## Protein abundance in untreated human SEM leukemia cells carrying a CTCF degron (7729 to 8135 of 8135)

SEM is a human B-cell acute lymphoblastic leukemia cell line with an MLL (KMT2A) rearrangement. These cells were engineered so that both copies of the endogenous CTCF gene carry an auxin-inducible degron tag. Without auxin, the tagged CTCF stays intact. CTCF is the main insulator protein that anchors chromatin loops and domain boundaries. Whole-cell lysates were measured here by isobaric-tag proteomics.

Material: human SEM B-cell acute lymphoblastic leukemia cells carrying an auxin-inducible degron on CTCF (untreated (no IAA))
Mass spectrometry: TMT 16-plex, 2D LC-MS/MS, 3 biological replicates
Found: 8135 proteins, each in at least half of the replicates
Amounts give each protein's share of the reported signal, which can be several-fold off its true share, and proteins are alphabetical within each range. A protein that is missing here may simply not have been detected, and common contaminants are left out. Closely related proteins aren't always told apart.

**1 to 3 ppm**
Symbol,Description
ABCC10,ATP-binding cassette sub-family C member 10
ABCD4,Lysosomal cobalamin transporter ABCD4
ACOT9,"Acyl-coenzyme A thioesterase 9, mitochondrial"
ACSL3_223725785_62aa,
ADCY9,Adenylate cyclase type 9
AFAP1,Actin filament-associated protein 1
AKIRIN1,Akirin-1
AKTIP,AKT-interacting protein
AMER1,APC membrane recruitment protein 1
ANKH,Mineralization regulator ANKH
ANKIB1,Ankyrin repeat and IBR domain-containing protein 1
APC2,Adenomatous polyposis coli protein 2
AREL1,Apoptosis-resistant E3 ubiquitin protein ligase 1
ARHGEF3,Rho guanine nucleotide exchange factor 3
AS3MT,Arsenite methyltransferase
ATL1,Atlastin-1
ATP6V1D_67826414_24aa,
ATXN7L3,Ataxin-7-like protein 3
AUNIP,Aurora kinase A- and ninein-interacting protein
B4DJQ9,"cDNA FLJ57510, highly similar to YY1-associated factor 2"
B4DM57,"cDNA FLJ60691, moderately similar to Zinc finger protein 30"
B4E3K7,"cDNA FLJ56310, highly similar to D-2-hydroxyglutarate dehydrogenase, mitochondrial"
B7Z633,"cDNA FLJ54145, highly similar to Limb region 1 protein homolog"
BCAS4,Breast carcinoma-amplified sequence 4
BHMT,Betaine--homocysteine S-methyltransferase 1
C14orf93,Uncharacterized protein C14orf93
C1GALT1,Glycoprotein-N-acetylgalactosamine 3-beta-galactosyltransferase 1
C1QTNF3,Complement C1q tumor necrosis factor-related protein 3
C2orf16,SPATA31 subfamily H member 1
C2orf68,UPF0561 protein C2orf68
CACNA1A,Voltage-dependent P/Q-type calcium channel subunit alpha-1A
CADM4,Cell adhesion molecule 4
CAMTA1,Calmodulin-binding transcription activator 1
CAMTA2,Calmodulin-binding transcription activator 2
CASTOR1,Cytosolic arginine sensor for mTORC1 subunit 1
CCDC141,Coiled-coil domain-containing protein 141
CCDC92,Coiled-coil domain-containing protein 92
CCPG1,Cell cycle progression protein 1
CCSER2_86184739_24aa,
CDC42BPB,Serine/threonine-protein kinase MRCK beta
CDKN1A,Cyclin-dependent kinase inhibitor 1
CDKN2D,Cyclin-dependent kinase 4 inhibitor D
CENPA,Histone H3-like centromeric protein A
CEP68,Centrosomal protein of 68 kDa
CLEC2D,C-type lectin domain family 2 member D
CLEC4F,C-type lectin domain family 4 member F
CLIP3_36523650_575aa,
CLK1,Dual specificity protein kinase CLK1
CLK4,Dual specificity protein kinase CLK4
CLNS1A,Methylosome subunit pICln
CSPG4,Chondroitin sulfate proteoglycan 4
CTSK,Cathepsin K
D2HGDH,"D-2-hydroxyglutarate dehydrogenase, mitochondrial"
DALRD3,DALR anticodon-binding domain-containing protein 3
DAPP1,Dual adapter for phosphotyrosine and 3-phosphotyrosine and 3-phosphoinositide
DBI,Acyl-CoA-binding protein
DCLRE1A,DNA cross-link repair 1A protein
DHRS9,Dehydrogenase/reductase SDR family member 9
DNAAF2,Protein kintoun
DNAH7,Dynein axonemal heavy chain 7
DNAJC4,DnaJ homolog subfamily C member 4
DNHD1,Dynein heavy chain domain-containing protein 1
DOCK1,Dedicator of cytokinesis protein 1
DSTYK,Dual serine/threonine and tyrosine protein kinase
DTD2,D-aminoacyl-tRNA deacylase 2
DUSP23,Dual specificity protein phosphatase 23
DZIP3,E3 ubiquitin-protein ligase DZIP3
EAF2,ELL-associated factor 2
EEPD1,Endonuclease/exonuclease/phosphatase family domain-containing protein 1
ELK3,ETS domain-containing protein Elk-3
ELOA2,Elongin-A2
ENPP1,Ectonucleotide pyrophosphatase/phosphodiesterase family member 1
EPHA3,Ephrin type-A receptor 3
FADS3,Fatty acid desaturase 3
FAM186A,Protein FAM186A
FANCM,Fanconi anemia group M protein
FBN1,Fibrillin-1
FBXL18,F-box/LRR-repeat protein 18
FBXO33,F-box only protein 33
FBXW8,F-box/WD repeat-containing protein 8
FCHO2,F-BAR domain only protein 2
FEZ2,Fasciculation and elongation protein zeta-2
FGD2,"FYVE, RhoGEF and PH domain-containing protein 2"
FLJ00361,FLJ00361 protein
FLJ00362,FLJ00362 protein
FLYWCH1,FLYWCH-type zinc finger-containing protein 1
GAA,Lysosomal alpha-glucosidase
GARRE1,Granule associated Rac and RHOG effector protein 1
GAS8,Dynein regulatory complex subunit 4
GFOD2,Glucose-fructose oxidoreductase domain-containing protein 2
GLI3,Transcriptional activator GLI3
GNG11,Guanine nucleotide-binding protein G(I)/G(S)/G(O) subunit gamma-11
GPAM,"Glycerol-3-phosphate acyltransferase 1, mitochondrial"
GPR84,G-protein coupled receptor 84
GPSM2,G-protein-signaling modulator 2
GRAMD1B,Protein Aster-B
GRID2IP,Delphilin
GSTA1,Glutathione S-transferase A1
GTPBP8,GTP-binding protein 8
HAAO,"3-hydroxyanthranilate 3,4-dioxygenase"
HBP1,HMG box-containing protein 1
HGSNAT,Heparan-alpha-glucosaminide N-acetyltransferase
HHEX,Hematopoietically-expressed homeobox protein HHEX
HNMT,Histamine N-methyltransferase
HOXB7,Homeobox protein Hox-B7
HSPB7,"Heat shock 27kDa protein family, member 7 (Cardiovascular), isoform CRA_c"
IFT172,Intraflagellar transport protein 172 homolog
INTS10,Integrator complex subunit 10
ITGB1BP1,Integrin beta-1-binding protein 1
ITPRIPL1,"Inositol 1,4,5-trisphosphate receptor-interacting protein-like 1"
KATNIP,Katanin-interacting protein
KCNK10,Potassium channel subfamily K member 10
KCTD2,BTB/POZ domain-containing protein KCTD2
KDM4D,Lysine-specific demethylase 4D
KIAA0232,Uncharacterized protein KIAA0232
KIAA1671,Uncharacterized protein KIAA1671
KIAA2012,Uncharacterized protein KIAA2012
KIRREL1,Kin of IRRE-like protein 1
KLHL18,Kelch-like protein 18
L3MBTL4,Lethal(3)malignant brain tumor-like protein 4
LGI2,Leucine-rich repeat LGI family member 2
LMBR1,Limb region 1 protein homolog
LMO2,Rhombotin-2
LRP1,Prolow-density lipoprotein receptor-related protein 1
LRRC14B,Leucine-rich repeat-containing protein 14B
LYZ,Lysozyme C
MACROH2A2,Core histone macro-H2A.2
MAN1C1,"Mannosyl-oligosaccharide 1,2-alpha-mannosidase IC"
MAP2,Microtubule-associated protein 2
MAP3K6,Mitogen-activated protein kinase kinase kinase 6
MATK,Megakaryocyte-associated tyrosine-protein kinase
MB21D2,Nucleotidyltransferase MB21D2
MCEE,"Methylmalonyl-CoA epimerase, mitochondrial"
MCRIP2,MAPK regulated corepressor interacting protein 2
MDM2,E3 ubiquitin-protein ligase Mdm2
MEX3A,RNA-binding protein MEX3A
MEX3B,RNA-binding protein MEX3B
MGAT4A,"Alpha-1,3-mannosyl-glycoprotein 4-beta-N-acetylglucosaminyltransferase A"
MID1,E3 ubiquitin-protein ligase Midline-1
MMP23B,Matrix metalloproteinase-23
MNS1,Meiosis-specific nuclear structural protein 1
MTFR1,Mitochondrial fission regulator 1
MTMR4,"Phosphatidylinositol-3,5-bisphosphate 3-phosphatase MTMR4"
MUTYH,Adenine DNA glycosylase
MYO19,Unconventional myosin-XIX
MYORG,Myogenesis-regulating glycosidase
MYT1L,Myelin transcription factor 1-like protein
NAP1L5,Nucleosome assembly protein 1-like 5
NCOA1,Nuclear receptor coactivator 1
NEK8,Serine/threonine-protein kinase Nek8
NEU3,Sialidase-3
NGEF,Ephexin-1
NIBAN1,Protein Niban 1
NLK,Serine/threonine-protein kinase NLK
NLRC5,Protein NLRC5
NLRP3,"NACHT, LRR and PYD domains-containing protein 3"
NPR2,Atrial natriuretic peptide receptor 2
NUDT6,Nucleoside diphosphate-linked moiety X motif 6
OCC1,Overexpressed in colon carcinoma 1 protein
ODF2L,Protein BCAP
OSBPL7,Oxysterol-binding protein-related protein 7
PIP5K1B,Phosphatidylinositol 4-phosphate 5-kinase type-1 beta
PLCXD1,PI-PLC X domain-containing protein 1
PLK4,Serine/threonine-protein kinase PLK4
PNRC1,Proline-rich nuclear receptor coactivator 1
PPM1E,Protein phosphatase 1E
PPP1R13B,Apoptosis-stimulating of p53 protein 1
PPP1R37,Protein phosphatase 1 regulatory subunit 37
PPP1R3E,Protein phosphatase 1 regulatory subunit 3E
PRKAB2,5'-AMP-activated protein kinase subunit beta-2
PXDNL,Probable oxidoreductase PXDNL
PXMP4,Peroxisomal membrane protein 4
Q6ZTY7,"cDNA FLJ44113 fis, clone TESTI4046487, highly similar to Mus musculus plexin A1 (Plxna1)"
Q9H722,"cDNA: FLJ21489 fis, clone COL05450"
R3HDM4,R3H domain-containing protein 4
RAB11FIP3,Rab11 family-interacting protein 3
RAB12,Ras-related protein Rab-12
RAB40C,Ras-related protein Rab-40C
RILP,Rab-interacting lysosomal protein
RIN1,Ras and Rab interactor 1
RITA1,RBPJ-interacting and tubulin-associated protein 1
RNASEH1,Ribonuclease H1
RNF115,E3 ubiquitin-protein ligase RNF115
RNFT1,E3 ubiquitin-protein ligase RNFT1
ROR2,Tyrosine-protein kinase transmembrane receptor ROR2
RPS6KC1,Ribosomal protein S6 kinase delta-1
RUBCN,Run domain Beclin-1-interacting and cysteine-rich domain-containing protein
RUSC2,AP-4 complex accessory subunit RUSC2
S100PBP,S100P-binding protein
SEMA4A,Semaphorin-4A
SESN2,Sestrin-2
SFR1,Swi5-dependent recombination DNA repair protein 1 homolog
SH2B2,SH2B adapter protein 2
SH2D2A,SH2 domain-containing protein 2A
SH3BP5,SH3 domain-binding protein 5
SH3TC1,SH3 domain and tetratricopeptide repeat-containing protein 1
SIGLEC10,Sialic acid-binding Ig-like lectin 10
SLC22A16,Solute carrier family 22 member 16
SLC25A53,Solute carrier family 25 member 53
SLC2A4RG,SLC2A4 regulator
SMURF1,E3 ubiquitin-protein ligase SMURF1
SNAPC3,snRNA-activating protein complex subunit 3
SNX13,Sorting nexin-13
SORBS2,Sorbin and SH3 domain-containing protein 2
SOX13,Transcription factor SOX-13
SPA17,Sperm surface protein Sp17
SPATA33,Spermatogenesis-associated protein 33
SPIDR,DNA repair-scaffolding protein
SPRY2,Protein sprouty homolog 2
SS18L1,Calcium-responsive transactivator
SSH1,Protein phosphatase Slingshot homolog 1
SSX2IP,Afadin- and alpha-actinin-binding protein
STN1,CST complex subunit STN1
STS,Steryl-sulfatase
STXBP4,Syntaxin-binding protein 4
STYX,Serine/threonine/tyrosine-interacting protein
STYXL2,Serine/threonine/tyrosine-interacting-like protein 2
SUCO,SUN domain-containing ossification factor
SUMF1,Formylglycine-generating enzyme
SUOX,"Sulfite oxidase, mitochondrial"
SYTL2,Synaptotagmin-like protein 2
TADA2B,Transcriptional adapter 2-beta
TBC1D20,TBC1 domain family member 20
TBC1D7,TBC1 domain family member 7
TBCCD1,TBCC domain-containing protein 1
TCP10,T-complex protein 10A homolog
TG,Thyroglobulin
TLE5,TLE family member 5
TLR10,Toll-like receptor 10
TM7SF3,Transmembrane 7 superfamily member 3
TMEM161A,Transmembrane protein 161A
TMEM185A_148713367_12aa,
TMEM187,Transmembrane protein 187
TMEM200B,Transmembrane protein 200B
TMEM268,Transmembrane protein 268
TMEM63A,Mechanosensitive cation channel TMEM63A
TMEM94,Transmembrane protein 94
TNKS2,Poly [ADP-ribose] polymerase tankyrase-2
TNS1,Tensin-1
TNS2,Tensin-2
TOM1L2,TOM1-like protein 2
TOMM7,Mitochondrial import receptor subunit TOM7 homolog
TPGS1,Tubulin polyglutamylase complex subunit 1
TPPP,Tubulin polymerization-promoting protein
TRAF3,TNF receptor-associated factor 3
TRMT44,Probable tRNA (uracil-O(2)-)-methyltransferase
TRO,Trophinin
TRPM3,Transient receptor potential cation channel subfamily M member 3
TSKU,Tsukushi
TTC31,Tetratricopeptide repeat protein 31
TTLL4,Tubulin monoglutamylase TTLL4
TULP4,Tubby-related protein 4
TYRO3,Tyrosine-protein kinase receptor TYRO3
TYSND1,Peroxisomal leader peptide-processing protease
uc002lvu.3,
uc003fhv.1,
USF3,Basic helix-loop-helix domain-containing protein USF3
USP31,Ubiquitin carboxyl-terminal hydrolase 31
USP45,Ubiquitin carboxyl-terminal hydrolase 45
USP53,Ubiquitin carboxyl-terminal hydrolase 53
USPL1,SUMO-specific isopeptidase USPL1
VAMP5,Vesicle-associated membrane protein 5
VCF1,Protein VCF1
VPS35L,VPS35 endosomal protein-sorting factor-like
WDR4,tRNA (guanine-N(7)-)-methyltransferase non-catalytic subunit WDR4
YPEL3,Protein yippee-like 3
ZBTB18_244214691_545aa,
ZBTB37,Zinc finger and BTB domain-containing protein 37
ZCWPW1,Zinc finger CW-type PWWP domain protein 1
ZFHX4,Zinc finger homeobox protein 4
ZKSCAN3,Zinc finger protein with KRAB and SCAN domains 3
ZNF12,Zinc finger protein 12
ZNF14,Zinc finger protein 14
ZNF181,Zinc finger protein 181
ZNF185,Zinc finger protein 185
ZNF26,Zinc finger protein 26
ZNF277,Zinc finger protein 277
ZNF285,Zinc finger protein 285
ZNF302,Zinc finger protein 302
ZNF32,Zinc finger protein 32
ZNF324B,Zinc finger protein 324B
ZNF34,Zinc finger protein 34
ZNF394,Zinc finger protein 394
ZNF432,Zinc finger protein 432
ZNF439,Zinc finger protein 439
ZNF444,Zinc finger protein 444
ZNF501,Zinc finger protein 501
ZNF513,Zinc finger protein 513
ZNF519,Zinc finger protein 519
ZNF530,Zinc finger protein 530
ZNF536,Zinc finger protein 536
ZNF543,Zinc finger protein 543
ZNF544,Zinc finger protein 544
ZNF549,Zinc finger protein 549
ZNF562,Zinc finger protein 562
ZNF587,Zinc finger protein 587
ZNF597,Zinc finger protein 597
ZNF615,Zinc finger protein 615
ZNF671,Zinc finger protein 671
ZNF692,Zinc finger protein 692
ZNF70,Zinc finger protein 70
ZSCAN5A,Zinc finger and SCAN domain-containing protein 5A

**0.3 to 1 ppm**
Gene name,Protein
ADIM,Adiponectin M
AKAP12,A-kinase anchor protein 12
ATOH8,Transcription factor ATOH8
C2CD2L,Phospholipid transfer protein C2CD2L
CCDC112,Coiled-coil domain-containing protein 112
CCDC177,Coiled-coil domain-containing protein 177
CCDC80_112359468_52aa,
CCDC81,Coiled-coil domain-containing protein 81
CEBPG_33870215_52aa,
CFAP46,Cilia- and flagella-associated protein 46
CHST1,Carbohydrate sulfotransferase 1
CLGN,Calmegin
COCH,Cochlin
CTD-2298J14.2_42074446_52aa,
DEGS1,Sphingolipid delta(4)-desaturase DES1
ERI2,ERI1 exoribonuclease 2
EXO5,Exonuclease V
FAM98C,Protein FAM98C
FHDC1,FH2 domain-containing protein 1
FOXD2,Forkhead box protein D2
GALNT10,Polypeptide N-acetylgalactosaminyltransferase 10
GPAT3,Glycerol-3-phosphate acyltransferase 3
GPSM1,G-protein-signaling modulator 1
GRIN3B,"Glutamate receptor ionotropic, NMDA 3B"
HMOX1,Heme oxygenase 1
HOXA10,Homeobox protein Hox-A10
IFIT2,Interferon-induced protein with tetratricopeptide repeats 2
IL17RA,Interleukin-17 receptor A
JPH2,Junctophilin-2
KCNJ2_68171159_434aa,
KLHL42,Kelch-like protein 42
KLHL7,Kelch-like protein 7
KNDC1,Kinase non-catalytic C-lobe domain-containing protein 1
LMNTD2,Lamin tail domain-containing protein 2
LOC402624,C2H2-type domain-containing protein
LRIG2,Leucine-rich repeats and immunoglobulin-like domains protein 2
LRRC46,Leucine-rich repeat-containing protein 46
MAML3,Mastermind-like protein 3
MAP3K21,Mitogen-activated protein kinase kinase kinase 21
MAPT,Microtubule-associated protein tau
MDFIC,MyoD family inhibitor domain-containing protein
MISP3,Uncharacterized protein MISP3
MLXIP,MLX-interacting protein
MYBPC3,"Myosin-binding protein C, cardiac-type"
NCF2,Neutrophil cytosol factor 2
NHSL3,NHS-like protein 3
OAT,"Ornithine aminotransferase, mitochondrial"
OCIAD2,OCIA domain-containing protein 2
ODAD2,Outer dynein arm-docking complex subunit 2
ORC4,Origin recognition complex subunit 4
PAAT,ATPase PAAT
PACRGL,PACRG-like protein
PDE8A,"High affinity cAMP-specific and IBMX-insensitive 3',5'-cyclic phosphodiesterase 8A"
PER2,Period circadian protein homolog 2
PEX13,Peroxisomal membrane protein PEX13
PHACTR1,Phosphatase and actin regulator 1
PHLDB3,Pleckstrin homology-like domain family B member 3
PIDD1,p53-induced death domain-containing protein 1
PIM2,Serine/threonine-protein kinase pim-2
PKP3,Plakophilin-3
PLEKHM1,Pleckstrin homology domain-containing family M member 1
POF1B,Protein POF1B
Q13088,ZEB
RASSF1,Ras association domain-containing protein 1
RGL1,Ral guanine nucleotide dissociation stimulator-like 1
RGS22,Regulator of G-protein signaling 22
RPS29,Small ribosomal subunit protein uS14
SANBR,SANT and BTB domain regulator of class switch recombination
SARAF,Store-operated calcium entry-associated regulatory factor
SCL,SCL protein
SCMH1,Polycomb protein SCMH1
SERPINE2,Glia-derived nexin
SHANK2,SH3 and multiple ankyrin repeat domains protein 2
SMYD4,Protein-lysine N-methyltransferase SMYD4
SNX14,Sorting nexin-14
TADA2A,Transcriptional adapter 2-alpha
THSD1,Thrombospondin type-1 domain-containing protein 1
TK2,"Thymidine kinase 2, mitochondrial"
TMC7,Transmembrane channel-like protein 7
TNFAIP8L2,Tumor necrosis factor alpha-induced protein 8-like protein 2
UBP1,Upstream-binding protein 1
USP30,Ubiquitin carboxyl-terminal hydrolase 30
VASN,Vasorin
WDR20,WD repeat-containing protein 20
WSB1,WD repeat and SOCS box-containing protein 1
XRCC2,DNA repair protein XRCC2
ZBTB12,Zinc finger and BTB domain-containing protein 12
ZFP30,Zinc finger protein 30 homolog
ZFPM2,Zinc finger protein ZFPM2
ZHX3,Zinc fingers and homeoboxes protein 3
ZKSCAN7,Zinc finger protein with KRAB and SCAN domains 7
ZNF221,Zinc finger protein 221
ZNF224,Zinc finger protein 224
ZNF33B,Zinc finger protein 33B
ZNF550,Zinc finger protein 550
ZNF576,Zinc finger protein 576
ZNF74,Zinc finger protein 74
ZNF821,Zinc finger protein 821
ZNF84,Zinc finger protein 84
ZNF879,Zinc finger protein 879
ZSCAN16,Zinc finger and SCAN domain-containing protein 16
ZXDA,Zinc finger X-linked protein ZXDA

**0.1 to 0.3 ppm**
Gene,Protein
ANKRD20A12P,Putative ankyrin repeat domain-containing protein 20A12 pseudogene
BORCS8,BLOC-1-related complex subunit 8
FBXO6,F-box only protein 6